# Plasmodium falciparum PF3D7_0322200, Uncharacterized protein [O97294]

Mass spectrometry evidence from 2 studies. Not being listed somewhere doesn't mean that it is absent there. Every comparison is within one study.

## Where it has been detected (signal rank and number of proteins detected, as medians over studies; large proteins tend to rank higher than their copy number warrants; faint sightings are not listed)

• cultured cells	no. 970 of 4100 (1 study)
• gametocytes	no. 3100 of 4700 (1 study)

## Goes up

• GID1 knockout vs wild type — Plasmodium falciparum parasites in cultured human red blood cells, whole cell lysate — 1.7× (n=5)
• GID2 knockout vs wild type — Plasmodium falciparum parasites in cultured human red blood cells, whole cell lysate — 1.8× (n=5)

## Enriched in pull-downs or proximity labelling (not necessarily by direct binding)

• SPM3-BirA*-GFP pull-down vs parental control pull-down — streptavidin pull-downs from Plasmodium falciparum 3D7-iGP stage III gametocytes grown in human erythrocytes — 2.2× (n=3)